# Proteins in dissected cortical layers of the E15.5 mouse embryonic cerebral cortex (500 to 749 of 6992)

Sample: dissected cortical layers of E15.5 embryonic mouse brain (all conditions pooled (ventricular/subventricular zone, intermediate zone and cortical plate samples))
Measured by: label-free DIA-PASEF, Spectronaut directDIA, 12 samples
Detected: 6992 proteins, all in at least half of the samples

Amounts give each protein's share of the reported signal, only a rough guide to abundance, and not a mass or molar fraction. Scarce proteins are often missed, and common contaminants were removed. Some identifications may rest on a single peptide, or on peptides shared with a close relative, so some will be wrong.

rank	gene	name	share (ppm)
500	Armc10	Armadillo repeat-containing protein 10	320
501	Hadhb	Trifunctional enzyme subunit beta, mitochondrial	320
502	Sf3b1	Splicing factor 3B subunit 1	320
503	Wdr1	WD repeat-containing protein 1	320
504	Celf2	CUGBP Elav-like family member 2	320
505	Psmc1	26S proteasome regulatory subunit 4	320
506	Ube2k	Ubiquitin-conjugating enzyme E2 K	320
507	Psmd14	26S proteasome non-ATPase regulatory subunit 14	320
508	Atxn2	Ataxin-2	320
509	Ipo9	Importin-9	320
510	Psmc4	26S proteasome regulatory subunit 6B	310
511	Ezr	Ezrin	310
512	Ubr5	E3 ubiquitin-protein ligase UBR5	310
513	Palm	Paralemmin-1	310
514	Sf1	Splicing factor 1	310
515	Ckap4	Cytoskeleton-associated protein 4	310
516	Mcm5	DNA replication licensing factor MCM5	310
517	Bcl7a	B-cell CLL/lymphoma 7 protein family member A	310
518	Dcaf10	DDB1- and CUL4-associated factor 10	310
519	Eno3	Beta-enolase	310
520	Add1	Alpha-adducin	310
521	Psmd2	26S proteasome non-ATPase regulatory subunit 2	310
522	Atp5f1e	ATP synthase F(1) complex subunit epsilon, mitochondrial	310
523	Rpl22	Large ribosomal subunit protein eL22	310
524	Snrpa1	U2 small nuclear ribonucleoprotein A'	300
525	Wars1	Tryptophan--tRNA ligase, cytoplasmic	300
526	Ruvbl2	RuvB-like 2	300
527	Map4k4	Mitogen-activated protein kinase kinase kinase kinase 4	300
528	Erp29	Endoplasmic reticulum resident protein 29	300
529	Bzw1	eIF5-mimic protein 2	300
530	Stxbp1	Syntaxin-binding protein 1	300
531	Snrpg	Small nuclear ribonucleoprotein G	300
532	Glo1	Lactoylglutathione lyase	300
533	Ndufb11	NADH dehydrogenase [ubiquinone] 1 beta subcomplex subunit 11, mitochondrial	300
534	Ilf3	Interleukin enhancer-binding factor 3	300
535	Dhfr	Dihydrofolate reductase	300
536	Atp5pf	ATP synthase peripheral stalk subunit F6, mitochondrial	300
537	Ddb1	DNA damage-binding protein 1	300
538	Atxn10	Ataxin-10	300
539	Nedd4	E3 ubiquitin-protein ligase NEDD4	300
540	Ssb	Lupus La protein homolog	300
541	Oxct1	Succinyl-CoA:3-ketoacid coenzyme A transferase 1, mitochondrial	300
542	Scrn1	Secernin-1	300
543	Csde1	Cold shock domain-containing protein E1	300
544	Sgta	Small glutamine-rich tetratricopeptide repeat-containing protein alpha	300
545	Vta1	Vacuolar protein sorting-associated protein VTA1 homolog	300
546	Slc22a1	Solute carrier family 22 member 1	300
547	Fau	Ubiquitin-like FUBI-ribosomal protein eS30 fusion protein	300
548	Gnb1	Guanine nucleotide-binding protein G(I)/G(S)/G(T) subunit beta-1	300
549	Nfia	Nuclear factor 1 A-type	300
550	Snrpd1	Small nuclear ribonucleoprotein Sm D1	300
551	Sf3a1	Splicing factor 3A subunit 1	300
552	Aars1	Alanine--tRNA ligase, cytoplasmic	300
553	Vars1	Valine--tRNA ligase	300
554	Eif4a3	Eukaryotic initiation factor 4A-III	300
555	Puf60	Poly(U)-binding-splicing factor PUF60	300
556	Ppp2r1b	Serine/threonine-protein phosphatase 2A 65 kDa regulatory subunit A beta isoform	300
557	Ptbp1	Polypyrimidine tract-binding protein 1	300
558	Serpinh1	Serpin H1	300
559	Stmn2	Stathmin-2	300
560	Mapk3	Mitogen-activated protein kinase 3	300
561	Septin11	Septin-11	290
562	Etfb	Electron transfer flavoprotein subunit beta	290
563	Cnpy2	Protein canopy homolog 2	290
564	Ror2	Tyrosine-protein kinase transmembrane receptor ROR2	290
565	Ubr4	E3 ubiquitin-protein ligase UBR4	290
566	Mthfd1	C-1-tetrahydrofolate synthase, cytoplasmic	290
567	Hk1	Hexokinase-1	290
568	Itpa	Inosine triphosphate pyrophosphatase	290
569	Rpl8	Large ribosomal subunit protein uL2	290
570	Lasp1	LIM and SH3 domain protein 1	290
571	Hspa1b/Hspa1a	Heat shock 70 kDa protein 1B	290
572	Pfdn1	Prefoldin subunit 1	290
573	Srsf11	Serine and arginine-rich-splicing factor 11	290
574	Npepps	Puromycin-sensitive aminopeptidase	290
575	Lsm7	U6 snRNA-associated Sm-like protein LSm7	290
576	Ipo7	Importin-7	290
577	Atp5f1d	ATP synthase F(1) complex subunit delta, mitochondrial	290
578	Prpf19	Pre-mRNA-processing factor 19	290
579	Impdh2	Inosine-5'-monophosphate dehydrogenase 2	290
580	Sf3a3	Splicing factor 3A subunit 3	280
581	Eif3c	Eukaryotic translation initiation factor 3 subunit C	280
582	Rpl17	Large ribosomal subunit protein uL22	280
583	Acot7	Cytosolic acyl coenzyme A thioester hydrolase	280
584	Sumo1	Small ubiquitin-related modifier 1	280
585	Rtcb	RNA-splicing ligase RtcB homolog	280
586	Eif3l	Eukaryotic translation initiation factor 3 subunit L	280
587	Ndufs1	NADH-ubiquinone oxidoreductase 75 kDa subunit, mitochondrial	280
588	Dlat	Dihydrolipoyllysine-residue acetyltransferase component of pyruvate dehydrogenase complex, mitochondrial	280
589	Sdha	Succinate dehydrogenase [ubiquinone] flavoprotein subunit, mitochondrial	280
590	Nedd8	Ubiquitin-like protein NEDD8	280
591	Cox6b1	Cytochrome c oxidase subunit 6B1	280
592	Znf207	BUB3-interacting and GLEBS motif-containing protein ZNF207	280
593	Rps27l	Small ribosomal subunit protein eS27-like	280
594	Iars1	Isoleucine--tRNA ligase, cytoplasmic	280
595	Eif3e	Eukaryotic translation initiation factor 3 subunit E	280
596	Rpl9	Large ribosomal subunit protein uL6	280
597	Ap2s1	AP-2 complex subunit sigma	280
598	Mcm7	DNA replication licensing factor MCM7	280
599	Tcea1	Transcription elongation factor A protein 1	280
600	Pdxp	Chronophin	280
601	Myh10	Myosin-10	270
602	Prps1	Ribose-phosphate pyrophosphokinase 1	270
603	Atp6v1b2	V-type proton ATPase subunit B, brain isoform	270
604	Ddx42	ATP-dependent RNA helicase DDX42	270
605	Sub1	Activated RNA polymerase II transcriptional coactivator p15	270
606	Eif3k	Eukaryotic translation initiation factor 3 subunit K	270
607	Tubb6	Tubulin beta-6 chain	270
608	Ufm1	Ubiquitin-fold modifier 1	270
609	Ppp1r9a	Protein phosphatase 1, regulatory subunit 9A	270
610	Sephs1	Selenide, water dikinase 1	270
611	Dpysl4	Dihydropyrimidinase-related protein 4	270
612	Rpl19	Large ribosomal subunit protein eL19	270
613	Psip1	PC4 and SFRS1-interacting protein	260
614	Slc3a2	Amino acid transporter heavy chain SLC3A2	260
615	Hcfc1	Host cell factor 1	260
616	Dad1	Dolichyl-diphosphooligosaccharide--protein glycosyltransferase subunit DAD1	260
617	Rpl28	Large ribosomal subunit protein eL28	260
618	Psmd3	26S proteasome non-ATPase regulatory subunit 3	260
619	Skp1	S-phase kinase-associated protein 1	260
620	Psma6	Proteasome subunit alpha type-6	260
621	Slc25a11	Mitochondrial 2-oxoglutarate/malate carrier protein	260
622	Aco1	Cytoplasmic aconitate hydratase	260
623	Eif3f	Eukaryotic translation initiation factor 3 subunit F	260
624	Arl8a	ADP-ribosylation factor-like protein 8A	260
625	Rab5c	Ras-related protein Rab-5C	260
626	Gpi	Glucose-6-phosphate isomerase	260
627	Atp5mj	ATP synthase F(0) complex subunit j, mitochondrial	260
628	Cntn2	Contactin-2	260
629	Kars1	Lysine--tRNA ligase	260
630	Pafah1b1	Platelet-activating factor acetylhydrolase IB subunit beta	260
631	Rpl7a	Large ribosomal subunit protein eL8	260
632	Atp6v1a	V-type proton ATPase catalytic subunit A	260
633	Pfdn6	Prefoldin subunit 6	260
634	Gart	Trifunctional purine biosynthetic protein adenosine-3	260
635	Septin3	Neuronal-specific septin-3	260
636	Akr1a1	Aldo-keto reductase family 1 member A1	260
637	Strap	Serine-threonine kinase receptor-associated protein	260
638	Psmb4	Proteasome subunit beta type-4	260
639	Tbca	Tubulin-specific chaperone A	260
640	Rbm25	RNA-binding protein 25	260
641	Vps33a	Vacuolar protein sorting-associated protein 33A	260
642	Rpl35	Large ribosomal subunit protein uL29	260
643	Arl6ip5	PRA1 family protein 3	260
644	Mapre3	Microtubule-associated protein RP/EB family member 3	250
645	Pdcd5	Programmed cell death protein 5	250
646	Sars1	Serine--tRNA ligase, cytoplasmic	250
647	Pspc1	Paraspeckle component 1	250
648	Eprs1	Bifunctional glutamate/proline--tRNA ligase	250
649	Btf3l4	Transcription factor BTF3 homolog 4	250
650	Hnrnpl	Heterogeneous nuclear ribonucleoprotein L	250
651	Mybbp1a	Myb-binding protein 1A	250
652	Lsm8	U6 snRNA-associated Sm-like protein LSm8	250
653	Oat	Ornithine aminotransferase, mitochondrial	250
654	Atox1	Copper transport protein ATOX1	250
655	Adam17	Disintegrin and metalloproteinase domain-containing protein 17	250
656	Rpl3	Large ribosomal subunit protein uL3	250
657	Get3	ATPase GET3	250
658	Add3	Gamma-adducin	250
659	Cpsf6	Cleavage and polyadenylation specificity factor subunit 6	250
660	Kif5c	Kinesin heavy chain isoform 5C	250
661	Uqcr10	Cytochrome b-c1 complex subunit 9	250
662	Lsm5	U6 snRNA-associated Sm-like protein LSm5	250
663	Rbmx	RNA-binding motif protein, X chromosome	250
664	Eif4g1	Eukaryotic translation initiation factor 4 gamma 1	250
665	Ola1	Obg-like ATPase 1	250
666	Atp1a2	Sodium/potassium-transporting ATPase subunit alpha-2	250
667	Arl3	ADP-ribosylation factor-like protein 3	250
668	Eif3g	Eukaryotic translation initiation factor 3 subunit G	250
669	Cyp51a1	Lanosterol 14-alpha demethylase	250
670	Lsm6	U6 snRNA-associated Sm-like protein LSm6	250
671	Parp1	Poly [ADP-ribose] polymerase	250
672	Rpl18a	Large ribosomal subunit protein eL20	250
673	Rbm3	RNA-binding protein 3	240
674	Rad23a	UV excision repair protein RAD23 homolog A	240
675	Bax	Apoptosis regulator BAX	240
676	Fyn	Tyrosine-protein kinase Fyn	240
677	Tmed9	Transmembrane emp24 domain-containing protein 9	240
678	Adss2	Adenylosuccinate synthetase isozyme 2	240
679	Actr2	Actin-related protein 2	240
680	Cdc42	Cell division control protein 42 homolog	240
681	Gmps	GMP synthase [glutamine-hydrolyzing]	240
682	Ndufs3	NADH dehydrogenase [ubiquinone] iron-sulfur protein 3, mitochondrial	240
683	Got1	Aspartate aminotransferase, cytoplasmic	240
684	Mtch2	Mitochondrial carrier homolog 2	240
685	Stx4	Syntaxin-4	240
686	Sh3gl2	Endophilin-A1	240
687	Fen1	Flap endonuclease 1	240
688	Farsb	Phenylalanine--tRNA ligase beta subunit	240
689	Pdcd10	Programmed cell death protein 10	240
690	Cndp2	Cytosolic non-specific dipeptidase	240
691	Tpp2	Tripeptidyl-peptidase 2	240
692	Spata16	Spermatogenesis-associated protein 16	240
693	Ybx1	Y-box-binding protein 1	240
694	Pygb	Glycogen phosphorylase, brain form	240
695	Cdv3	Protein CDV3	240
696	Edc4	Enhancer of mRNA-decapping protein 4	240
697	Uba2	SUMO-activating enzyme subunit 2	230
698	Cdk13	Cyclin-dependent kinase 13	230
699	Dcakd	Dephospho-CoA kinase domain-containing protein	230
700	Capza2	F-actin-capping protein subunit alpha-2	230
701	Adprh	ADP-ribosylhydrolase ARH1	230
702	Pgk2	Phosphoglycerate kinase 2	230
703	Ube2d2	Ubiquitin-conjugating enzyme E2 D2	230
704	Psmd1	26S proteasome non-ATPase regulatory subunit 1	230
705	Rala	Ras-related protein Ral-A	230
706	RTRAF	RNA transcription, translation and transport factor protein	230
707	Srrt	Serrate RNA effector molecule homolog	230
708	Sae1	SUMO-activating enzyme subunit 1	230
709	Dync1li1	Cytoplasmic dynein 1 light intermediate chain 1	230
710	Psmb5	Proteasome subunit beta type-5	230
711	Rab2b	Ras-related protein Rab-2B	230
712	Ahsa1	Activator of 90 kDa heat shock protein ATPase homolog 1	230
713	Ppp1ca	Serine/threonine-protein phosphatase PP1-alpha catalytic subunit	230
714	Txndc12	Thioredoxin domain-containing protein 12	230
715	Pfdn5	Prefoldin subunit 5	230
716	Cox6a1	Cytochrome c oxidase subunit 6A1, mitochondrial	230
717	Smarcc2	SWI/SNF complex subunit SMARCC2	230
718	Actn4	Alpha-actinin-4	230
719	Psmd6	26S proteasome non-ATPase regulatory subunit 6	230
720	Hnrnpr	Heterogeneous nuclear ribonucleoprotein R	230
721	Clic4	Chloride intracellular channel protein 4	230
722	Copb2	Coatomer subunit beta'	230
723	Rpl21	Large ribosomal subunit protein eL21	230
724	Dhx15	ATP-dependent RNA helicase DHX15	230
725	Wrnip1	ATPase WRNIP1	230
726	Dynll1	Dynein light chain 1, cytoplasmic	230
727	Eif3j1	Eukaryotic translation initiation factor 3 subunit J-A	230
728	Ogdh	2-oxoglutarate dehydrogenase complex component E1	230
729	Dazap1	DAZ-associated protein 1	230
730	G6pdx	Glucose-6-phosphate 1-dehydrogenase X	230
731	Ndufa13	NADH dehydrogenase [ubiquinone] 1 alpha subcomplex subunit 13	230
732	Sptbn1	Spectrin beta chain, non-erythrocytic 1	230
733	Nt5dc2	5'-nucleotidase domain-containing 2	230
734	Sf3b3	Splicing factor 3B subunit 3	230
735	Samm50	Sorting and assembly machinery component 50 homolog	230
736	Psmd7	26S proteasome non-ATPase regulatory subunit 7	230
737	Rpn2	Dolichyl-diphosphooligosaccharide--protein glycosyltransferase subunit 2	230
738	Nfib	Nuclear factor 1 B-type	230
739	Eif3i	Eukaryotic translation initiation factor 3 subunit I	230
740	Fh	Fumarate hydratase, mitochondrial	230
741	Afdn	Afadin	220
742	Tma7	Translation machinery-associated protein 7	220
743	Uqcr11	Cytochrome b-c1 complex subunit 10	220
744	Epb41l3	Band 4.1-like protein 3	220
745	Msn	Moesin	220
746	H1-0	Histone H1.0	220
747	Sfxn1	Sideroflexin-1	220
748	Ndufa10	NADH dehydrogenase [ubiquinone] 1 alpha subcomplex subunit 10, mitochondrial	220
749	Hmgcs1	Hydroxymethylglutaryl-CoA synthase, cytoplasmic	220